Proteins of the nuclear fraction of untreated human HCT116 colorectal carcinoma cells (rows 1–461 of 2306)

HCT116 colorectal carcinoma cells were lysed in an isotonic buffer. The nuclear pellet was then swollen in a hypertonic buffer and extracted with NP-40 detergent before label-free shotgun proteomics. The cells were untreated or solvent-treated controls for the ruthenium anticancer drug BOLD-100 (KP1339).

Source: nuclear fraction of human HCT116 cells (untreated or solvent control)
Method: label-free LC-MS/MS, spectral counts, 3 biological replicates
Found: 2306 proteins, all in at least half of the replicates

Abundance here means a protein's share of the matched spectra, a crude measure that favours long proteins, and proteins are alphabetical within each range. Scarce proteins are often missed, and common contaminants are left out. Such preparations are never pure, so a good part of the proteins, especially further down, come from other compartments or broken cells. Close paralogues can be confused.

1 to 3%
PRKDC DNA-dependent protein kinase catalytic subunit

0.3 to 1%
ACTB Actin, cytoplasmic 1
ACTN4 Alpha-actinin-4
AHNAK Neuroblast differentiation-associated protein AHNAK
CLTC Clathrin heavy chain 1
DHX9 ATP-dependent RNA helicase A
FLNA Filamin-A
FLNB Filamin-B
HNRNPA1 Heterogeneous nuclear ribonucleoprotein A1
KRT18 Keratin, type I cytoskeletal 18
KRT8 Keratin, type II cytoskeletal 8
MKI67 Proliferation marker protein Ki-67
MYH9 Myosin-9
NUMA1 Nuclear mitotic apparatus protein 1
PARP1 Poly [ADP-ribose] polymerase 1
PLEC Plectin
PRPF8 Pre-mRNA-processing-splicing factor 8
RANBP2 E3 SUMO-protein ligase RanBP2
SNRNP200 U5 small nuclear ribonucleoprotein 200 kDa helicase
SPTAN1 Spectrin alpha chain, non-erythrocytic 1
SPTBN1 Spectrin beta chain, non-erythrocytic 1
TPR Nucleoprotein TPR
XRCC5 X-ray repair cross-complementing protein 5
XRCC6 X-ray repair cross-complementing protein 6

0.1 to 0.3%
ACIN1 Apoptotic chromatin condensation inducer in the nucleus
ACLY ATP-citrate synthase
ACTN1 Alpha-actinin-1
ADAR Double-stranded RNA-specific adenosine deaminase
ALDH18A1 Delta-1-pyrroline-5-carboxylate synthase
ANXA2 Annexin A2
AP2B1 AP-2 complex subunit beta
BAZ1B Tyrosine-protein kinase BAZ1B
CCAR1 Cell division cycle and apoptosis regulator protein 1
CCAR2 Cell cycle and apoptosis regulator protein 2
CCT2 T-complex protein 1 subunit beta
CCT3 T-complex protein 1 subunit gamma
CCT4 T-complex protein 1 subunit delta
CCT5 T-complex protein 1 subunit epsilon
CCT8 T-complex protein 1 subunit theta
CDC5L Cell division cycle 5-like protein
CHD4 Chromodomain-helicase-DNA-binding protein 4
CKAP4 Cytoskeleton-associated protein 4
CKAP5 Cytoskeleton-associated protein 5
COPA Coatomer subunit alpha
CPSF1 Cleavage and polyadenylation specificity factor subunit 1
CPSF2 Cleavage and polyadenylation specificity factor subunit 2
CSNK2A1 Casein kinase II subunit alpha
CSTF3 Cleavage stimulation factor subunit 3
CTNNBL1 Beta-catenin-like protein 1
CTR9 RNA polymerase-associated protein CTR9 homolog
DCAF1 DDB1- and CUL4-associated factor 1
DDB1 DNA damage-binding protein 1
DDX1 ATP-dependent RNA helicase DDX1
DDX17 Probable ATP-dependent RNA helicase DDX17
DDX18 ATP-dependent RNA helicase DDX18
DDX21 Nucleolar RNA helicase 2
DDX23 Probable ATP-dependent RNA helicase DDX23
DDX24 ATP-dependent RNA helicase DDX24
DDX39B Spliceosome RNA helicase DDX39B
DDX3X ATP-dependent RNA helicase DDX3X
DDX46 Probable ATP-dependent RNA helicase DDX46
DDX47 Probable ATP-dependent RNA helicase DDX47
DDX5 Probable ATP-dependent RNA helicase DDX5
DHX15 ATP-dependent RNA helicase DHX15
DHX16 Pre-mRNA-splicing factor ATP-dependent RNA helicase DHX16
DIS3 Exosome complex exonuclease RRP44
DNM2 Dynamin-2
DSP Desmoplakin
EEF1A1 Elongation factor 1-alpha 1
EEF1G Elongation factor 1-gamma
EEF2 Elongation factor 2
EFTUD2 116 kDa U5 small nuclear ribonucleoprotein component
EIF3A Eukaryotic translation initiation factor 3 subunit A
EIF3C Eukaryotic translation initiation factor 3 subunit C
EIF4A1 Eukaryotic initiation factor 4A-I
EIF4G1 Eukaryotic translation initiation factor 4 gamma 1
EIF4G2 Eukaryotic translation initiation factor 4 gamma 2
EIF5B Eukaryotic translation initiation factor 5B
ENO1 Alpha-enolase
EPRS1 Bifunctional glutamate/proline--tRNA ligase
EXOSC10 Exosome complex component 10
EZR Ezrin
FASN Fatty acid synthase
FBL rRNA 2'-O-methyltransferase fibrillarin
FLNC Filamin-C
FSCN1 Fascin
G3BP1 Ras GTPase-activating protein-binding protein 1
GAPDH Glyceraldehyde-3-phosphate dehydrogenase
GCN1 Stalled ribosome sensor GCN1
GEMIN5 Gem-associated protein 5
GTF2I General transcription factor II-I
GTF3C1 General transcription factor 3C polypeptide 1
GTPBP4 GTP-binding protein 4
HCFC1 Host cell factor 1
HDLBP Vigilin
HNRNPA2B1 Heterogeneous nuclear ribonucleoproteins A2/B1
HNRNPA3 Heterogeneous nuclear ribonucleoprotein A3
HNRNPH1 Heterogeneous nuclear ribonucleoprotein H
HNRNPK Heterogeneous nuclear ribonucleoprotein K
HNRNPL Heterogeneous nuclear ribonucleoprotein L
HNRNPM Heterogeneous nuclear ribonucleoprotein M
HNRNPR Heterogeneous nuclear ribonucleoprotein R
HNRNPU Heterogeneous nuclear ribonucleoprotein U
HSP90AA1 Heat shock protein HSP 90-alpha
HSP90AB1 Heat shock protein HSP 90-beta
HSP90B1 Endoplasmin
HSPA1A Heat shock 70 kDa protein 1A/1B
HSPA4 Heat shock 70 kDa protein 4
HSPA5 Endoplasmic reticulum chaperone BiP
HSPA8 Heat shock cognate 71 kDa protein
HSPD1 60 kDa heat shock protein, mitochondrial
ILF2 Interleukin enhancer-binding factor 2
ILF3 Interleukin enhancer-binding factor 3
IQGAP1 Ras GTPase-activating-like protein IQGAP1
KPNA2 Importin subunit alpha-1
KPNB1 Importin subunit beta-1
KRT19 Keratin, type I cytoskeletal 19
KTN1 Kinectin
LRPPRC Leucine-rich PPR motif-containing protein, mitochondrial
LYAR Cell growth-regulating nucleolar protein
MATR3 Matrin-3
MCM2 DNA replication licensing factor MCM2
MCM3 DNA replication licensing factor MCM3
MCM4 DNA replication licensing factor MCM4
MCM5 DNA replication licensing factor MCM5
MCM6 DNA replication licensing factor MCM6
MCM7 DNA replication licensing factor MCM7
MDC1 Mediator of DNA damage checkpoint protein 1
MDN1 Midasin
MTREX Exosome RNA helicase MTR4
MYBBP1A Myb-binding protein 1A
NAT10 RNA cytidine acetyltransferase
NCL Nucleolin
NOLC1 Nucleolar and coiled-body phosphoprotein 1
NONO Non-POU domain-containing octamer-binding protein
NOP2 28S rRNA (cytosine(4447)-C(5))-methyltransferase
NOP56 Nucleolar protein 56
NPM1 Nucleophosmin
NUP107 Nuclear pore complex protein Nup107
NUP133 Nuclear pore complex protein Nup133
NUP155 Nuclear pore complex protein Nup155
NUP160 Nuclear pore complex protein Nup160
NUP188 Nucleoporin NUP188
NUP205 Nuclear pore complex protein Nup205
NUP214 Nuclear pore complex protein Nup214
NUP93 Nuclear pore complex protein Nup93
NUP98 Nuclear pore complex protein Nup98-Nup96
PA2G4 Proliferation-associated protein 2G4
PABPC1 Polyadenylate-binding protein 1
PDCD11 Protein RRP5 homolog
PDS5A Sister chromatid cohesion protein PDS5 homolog A
PKM Pyruvate kinase PKM
PLS1 Plastin-1
PLS3 Plastin-3
PRMT1 Protein arginine N-methyltransferase 1
PRPF19 Pre-mRNA-processing factor 19
PRPF3 U4/U6 small nuclear ribonucleoprotein Prp3
PRPF4 U4/U6 small nuclear ribonucleoprotein Prp4
PRPF40A Pre-mRNA-processing factor 40 homolog A
PRPF6 Pre-mRNA-processing factor 6
PSMC1 26S proteasome regulatory subunit 4
PSMC2 26S proteasome regulatory subunit 7
PSMC3 26S proteasome regulatory subunit 6A
PSMC4 26S proteasome regulatory subunit 6B
PSMC5 26S proteasome regulatory subunit 8
PSMD1 26S proteasome non-ATPase regulatory subunit 1
PSMD11 26S proteasome non-ATPase regulatory subunit 11
PSMD2 26S proteasome non-ATPase regulatory subunit 2
PSMD3 26S proteasome non-ATPase regulatory subunit 3
PTBP1 Polypyrimidine tract-binding protein 1
PUF60 Poly(U)-binding-splicing factor PUF60
PWP2 Periodic tryptophan protein 2 homolog
RACK1 Small ribosomal subunit protein RACK1
RBM25 RNA-binding protein 25
RPL7 Large ribosomal subunit protein uL30
RPN1 Dolichyl-diphosphooligosaccharide--protein glycosyltransferase subunit 1
RPS12 Small ribosomal subunit protein eS12
RPS3 Small ribosomal subunit protein uS3
RPSA Small ribosomal subunit protein uS2
RRBP1 Ribosome-binding protein 1
RRP1B Ribosomal RNA processing protein 1 homolog B
RUVBL1 RuvB-like 1
SART1 U4/U6.U5 tri-snRNP-associated protein 1
SART3 Spliceosome associated factor 3, U4/U6 recycling protein
SEPTIN2 Septin-2
SEPTIN9 Septin-9
SERBP1 SERPINE1 mRNA-binding protein 1
SF3A1 Splicing factor 3A subunit 1
SF3A3 Splicing factor 3A subunit 3
SF3B1 Splicing factor 3B subunit 1
SF3B2 Splicing factor 3B subunit 2
SF3B3 Splicing factor 3B subunit 3
SFPQ Splicing factor, proline- and glutamine-rich
SIN3A Paired amphipathic helix protein Sin3a
SMARCA5 SWI/SNF-related matrix-associated actin-dependent regulator of chromatin subfamily A member 5
SMARCC1 SWI/SNF complex subunit SMARCC1
SMC1A Structural maintenance of chromosomes protein 1A
SMCHD1 Structural maintenance of chromosomes flexible hinge domain-containing protein 1
SND1 Staphylococcal nuclease domain-containing protein 1
SRRM2 Serine/arginine repetitive matrix protein 2
SRSF1 Serine/arginine-rich splicing factor 1
SSRP1 FACT complex subunit SSRP1
SUPT16H FACT complex subunit SPT16
SUPT5H Transcription elongation factor SPT5
SUPT6H Transcription elongation factor SPT6
SYMPK Symplekin
SYNCRIP Heterogeneous nuclear ribonucleoprotein Q
TBL3 Transducin beta-like protein 3
TCP1 T-complex protein 1 subunit alpha
THOC2 THO complex subunit 2
THRAP3 Thyroid hormone receptor-associated protein 3
TJP1 Tight junction protein 1
TOP1 DNA topoisomerase 1
TOP2A DNA topoisomerase 2-alpha
TOP2B DNA topoisomerase 2-beta
TP53BP1 TP53-binding protein 1
TRIM25 E3 ubiquitin/ISG15 ligase TRIM25
TRIM28 Transcription intermediary factor 1-beta
TRIP12 E3 ubiquitin-protein ligase TRIP12
TRRAP Transformation/transcription domain-associated protein
TUBA1A Tubulin alpha-1A chain
TUBB Tubulin beta chain
U2SURP U2 snRNP-associated SURP motif-containing protein
UBTF Nucleolar transcription factor 1
USP39 Ubiquitin carboxyl-terminal hydrolase 39
USP7 Ubiquitin carboxyl-terminal hydrolase 7
VARS1 Valine--tRNA ligase
VCP Transitional endoplasmic reticulum ATPase
VDAC1 Non-selective voltage-gated ion channel VDAC1
WDR1 WD repeat-containing protein 1
WDR3 WD repeat-containing protein 3
WDR36 WD repeat-containing protein 36
XRN2 5'-3' exoribonuclease 2
ZFR Zinc finger RNA-binding protein

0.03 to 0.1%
ABCF1 ATP-binding cassette sub-family F member 1
ACTC1 Actin, alpha cardiac muscle 1
ACTL6A Actin-like protein 6A
AKAP12 A-kinase anchor protein 12
ALYREF THO complex subunit 4
ANXA1 Annexin A1
AP2A1 AP-2 complex subunit alpha-1
AQR RNA helicase aquarius
ATAD3A ATPase family AAA domain-containing protein 3A
ATP5F1B ATP synthase F(1) complex subunit beta, mitochondrial
BAG6 Large proline-rich protein BAG6
BCAS2 Pre-mRNA-splicing factor SPF27
BCLAF1 Bcl-2-associated transcription factor 1
BRIX1 Ribosome biogenesis protein BRX1 homolog
BUB3 Mitotic checkpoint protein BUB3
CAND1 Cullin-associated NEDD8-dissociated protein 1
CAPRIN1 Caprin-1
CCDC86 Coiled-coil domain-containing protein 86
CCT6A T-complex protein 1 subunit zeta
CCT7 T-complex protein 1 subunit eta
CDC73 Parafibromin
CDK1 Cyclin-dependent kinase 1
CEBPZ CCAAT/enhancer-binding protein zeta
CFL1 Cofilin-1
CHD1 Chromodomain-helicase-DNA-binding protein 1
CHERP Calcium homeostasis endoplasmic reticulum protein
COPB2 Coatomer subunit beta'
COPG1 Coatomer subunit gamma-1
CORO1C Coronin-1C
CPSF3 Cleavage and polyadenylation specificity factor subunit 3
CSNK2A2 Casein kinase II subunit alpha'
CSTF1 Cleavage stimulation factor subunit 1
CSTF2 Cleavage stimulation factor subunit 2
CTNND1 Catenin delta-1
DBN1 Drebrin
DDX42 ATP-dependent RNA helicase DDX42
DDX52 Probable ATP-dependent RNA helicase DDX52
DDX54 ATP-dependent RNA helicase DDX54
DDX6 Probable ATP-dependent RNA helicase DDX6
DHX30 ATP-dependent RNA helicase DHX30
DNAJA1 DnaJ homolog subfamily A member 1
DNM1L Dynamin-1-like protein
DNMT1 DNA (cytosine-5)-methyltransferase 1
ECPAS Proteasome adapter and scaffold protein ECM29
EEF1D Elongation factor 1-delta
EIF2S1 Eukaryotic translation initiation factor 2 subunit 1
EIF2S2 Eukaryotic translation initiation factor 2 subunit 2
EIF2S3 Eukaryotic translation initiation factor 2 subunit 3
EIF3B Eukaryotic translation initiation factor 3 subunit B
EIF3D Eukaryotic translation initiation factor 3 subunit D
EIF3E Eukaryotic translation initiation factor 3 subunit E
EIF3L Eukaryotic translation initiation factor 3 subunit L
EIF3M Eukaryotic translation initiation factor 3 subunit M
EIF4A3 Eukaryotic initiation factor 4A-III
EIF5A Eukaryotic translation initiation factor 5A-1
ELAVL1 ELAV-like protein 1
EMG1 Ribosomal RNA small subunit methyltransferase NEP1
EXOSC7 Exosome complex component RRP42
FARSB Phenylalanine--tRNA ligase beta subunit
FTSJ3 pre-rRNA 2'-O-ribose RNA methyltransferase FTSJ3
FUBP3 Far upstream element-binding protein 3
FXR1 RNA-binding protein FXR1
GLG1 Golgi apparatus protein 1
GLUD1 Glutamate dehydrogenase 1, mitochondrial
GNL3 Guanine nucleotide-binding protein-like 3
GTF3C3 General transcription factor 3C polypeptide 3
GTF3C4 General transcription factor 3C polypeptide 4
H1-2 Histone H1.2
HADHA Trifunctional enzyme subunit alpha, mitochondrial
HDAC1 Histone deacetylase 1
HEATR1 HEAT repeat-containing protein 1
HK1 Hexokinase-1
HMGA1 High mobility group protein HMG-I/HMG-Y
HMGB1 High mobility group protein B1
HNRNPDL Heterogeneous nuclear ribonucleoprotein D-like
HNRNPF Heterogeneous nuclear ribonucleoprotein F
HP1BP3 Heterochromatin protein 1-binding protein 3
HSD17B4 Peroxisomal multifunctional enzyme type 2
HSPH1 Heat shock protein 105 kDa
HTATSF1 17S U2 SnRNP complex component HTATSF1
IARS1 Isoleucine--tRNA ligase, cytoplasmic
IGF2BP2 Insulin-like growth factor 2 mRNA-binding protein 2
IK Protein Red
ILKAP Integrin-linked kinase-associated serine/threonine phosphatase 2C
INTS1 Integrator complex subunit 1
INTS3 Integrator complex subunit 3
INTS4 Integrator complex subunit 4
ITPR3 Inositol 1,4,5-trisphosphate-gated calcium channel ITPR3
ITPRID2 Protein ITPRID2
LAD1 Ladinin-1
LDHA L-lactate dehydrogenase A chain
LIG3 DNA ligase 3
LMNA Prelamin-A/C
LONP1 Lon protease homolog, mitochondrial
LRRC59 Leucine-rich repeat-containing protein 59
MACF1 Microtubule-actin cross-linking factor 1, isoforms 1/2/3/4/5
MAGEB2 Melanoma-associated antigen B2
MAP4 Microtubule-associated protein 4
MSH2 DNA mismatch repair protein Msh2
MSH6 DNA mismatch repair protein Msh6
MTA2 Metastasis-associated protein MTA2
MTDH Protein LYRIC
MTHFD1 C-1-tetrahydrofolate synthase, cytoplasmic
MVP Major vault protein
MYO18A Unconventional myosin-XVIIIa
NCBP1 Nuclear cap-binding protein subunit 1
NDUFS1 NADH-ubiquinone oxidoreductase 75 kDa subunit, mitochondrial
NKRF NF-kappa-B-repressing factor
NOC2L Nucleolar complex protein 2 homolog
NOC3L Nucleolar complex protein 3 homolog
NOL6 Nucleolar protein 6
NOMO2 BOS complex subunit NOMO2
NOP58 Nucleolar protein 58
NPM3 Nucleoplasmin-3
NSUN5 28S rRNA (cytosine-C(5))-methyltransferase
NUP153 Nuclear pore complex protein Nup153
NUP54 Nucleoporin p54
NUP62 Nuclear pore glycoprotein p62
NUP85 Nuclear pore complex protein Nup85
PABPC4 Polyadenylate-binding protein 4
PAF1 RNA polymerase II-associated factor 1 homolog
PAK1IP1 p21-activated protein kinase-interacting protein 1
PAXBP1 PAX3- and PAX7-binding protein 1
PBRM1 Protein polybromo-1
PDIA3 Protein disulfide-isomerase A3
PELP1 Proline-, glutamic acid- and leucine-rich protein 1
PGK1 Phosphoglycerate kinase 1
PHB1 Prohibitin 1
PHB2 Prohibitin-2
PLRG1 Pleiotropic regulator 1
PNN Pinin
POLR1A DNA-directed RNA polymerase I subunit RPA1
POLR2A DNA-directed RNA polymerase II subunit RPB1
POP1 Ribonucleases P/MRP protein subunit POP1
PPIA Peptidyl-prolyl cis-trans isomerase A
PPP1CA Serine/threonine-protein phosphatase PP1-alpha catalytic subunit
PPP1R12A Protein phosphatase 1 regulatory subunit 12A
PPP2R1A Serine/threonine-protein phosphatase 2A 65 kDa regulatory subunit A alpha isoform
PRP4K Serine/threonine-protein kinase PRP4 homolog
PRPF31 U4/U6 small nuclear ribonucleoprotein Prp31
PSMA7 Proteasome subunit alpha type-7
PSMB1 Proteasome subunit beta type-1
PSMB3 Proteasome subunit beta type-3
PSMC6 26S proteasome regulatory subunit 10B
PSMD12 26S proteasome non-ATPase regulatory subunit 12
PSMD13 26S proteasome non-ATPase regulatory subunit 13
PSMD6 26S proteasome non-ATPase regulatory subunit 6
PSME3 Proteasome activator complex subunit 3
PSPC1 Paraspeckle component 1
PYCR1 Pyrroline-5-carboxylate reductase 1, mitochondrial
QARS1 Glutamine--tRNA ligase
RANGAP1 Ran GTPase-activating protein 1
RAVER1 Ribonucleoprotein PTB-binding 1
RBBP4 Histone-binding protein RBBP4
RBM10 RNA-binding protein 10
RBM14 RNA-binding protein 14
RBM17 Splicing factor 45
RBM28 RNA-binding protein 28
RBM39 RNA-binding protein 39
RCC1 Regulator of chromosome condensation
RCC2 Protein RCC2
RFC1 Replication factor C subunit 1
RFC5 Replication factor C subunit 5
RNF40 E3 ubiquitin-protein ligase BRE1B
RPL17 Large ribosomal subunit protein uL22
RPL23 Large ribosomal subunit protein uL14
RPL3 Large ribosomal subunit protein uL3
RPL4 Large ribosomal subunit protein uL4
RPL5 Large ribosomal subunit protein uL18
RPL7A Large ribosomal subunit protein eL8
RPL9 Large ribosomal subunit protein uL6
RPLP0 Large ribosomal subunit protein uL10
RPLP2 Large ribosomal subunit protein P2
RPN2 Dolichyl-diphosphooligosaccharide--protein glycosyltransferase subunit 2
RPS10 Small ribosomal subunit protein eS10
RPS17 Small ribosomal subunit protein eS17
RPS2 Small ribosomal subunit protein uS5
RPS3A Small ribosomal subunit protein eS1
RPS4X Small ribosomal subunit protein eS4, X isoform
RPS8 Small ribosomal subunit protein eS8
RRP12 RRP12-like protein
RSL1D1 Ribosomal L1 domain-containing protein 1
RTCB RNA-splicing ligase RtcB homolog
RUVBL2 RuvB-like 2
SEPTIN11 Septin-11
SEPTIN7 Septin-7
SLC25A5 ADP/ATP translocase 2
SMARCA4 SWI/SNF-related matrix-associated actin-dependent regulator of chromatin subfamily A member 4
SMC3 Structural maintenance of chromosomes protein 3
SMU1 WD40 repeat-containing protein SMU1
SNRNP40 U5 small nuclear ribonucleoprotein 40 kDa protein
SNRNP70 U1 small nuclear ribonucleoprotein 70 kDa
SNRPA1 U2 small nuclear ribonucleoprotein A'
SNRPB Small nuclear ribonucleoprotein-associated proteins B and B'
SNRPD1 Small nuclear ribonucleoprotein Sm D1
SNRPD3 Small nuclear ribonucleoprotein Sm D3
SRRM1 Serine/arginine repetitive matrix protein 1
SRRT Serrate RNA effector molecule homolog
SRSF2 Serine/arginine-rich splicing factor 2
STIP1 Stress-induced-phosphoprotein 1
TCERG1 Transcription elongation regulator 1
TCOF1 Treacle protein
TFIP11 Tuftelin-interacting protein 11
THOC1 THO complex subunit 1
TKT Transketolase
TMPO Lamina-associated polypeptide 2, isoform alpha
TPI1 Triosephosphate isomerase
TPM4 Tropomyosin alpha-4 chain
TPX2 Targeting protein for Xklp2
TWF2 Twinfilin-2
U2AF2 Splicing factor U2AF 65 kDa subunit
UBAP2L Ubiquitin-associated protein 2-like
UBR5 E3 ubiquitin-protein ligase UBR5
UCHL5 Ubiquitin carboxyl-terminal hydrolase isozyme L5
UPF1 Regulator of nonsense transcripts 1
UQCRC1 Cytochrome b-c1 complex subunit 1, mitochondrial
UQCRC2 Cytochrome b-c1 complex subunit 2, mitochondrial
UTP25 U3 small nucleolar RNA-associated protein 25 homolog
VDAC2 Non-selective voltage-gated ion channel VDAC2
VDAC3 Non-selective voltage-gated ion channel VDAC3
VIRMA Protein virilizer homolog
XPO1 Exportin-1
YARS1 Tyrosine--tRNA ligase, cytoplasmic
YBX1 Y-box-binding protein 1
YWHAE 14-3-3 protein epsilon
YWHAZ 14-3-3 protein zeta/delta
ZNF638 Zinc finger protein 638

Nuclear machinery is prominent among the most abundant proteins. It includes DNA repair factors (PRKDC, XRCC5, XRCC6, PARP1), spliceosome components (PRPF8, SNRNP200, SF3B1, EFTUD2), the proliferation marker Ki-67 and nuclear pore proteins (RANBP2, TPR). Large cytoskeletal proteins such as plectin, filamins, spectrins and keratins 8, 18 and 19 also rank high, because they sediment with nuclei, so this is an enriched rather than a pure nuclear fraction.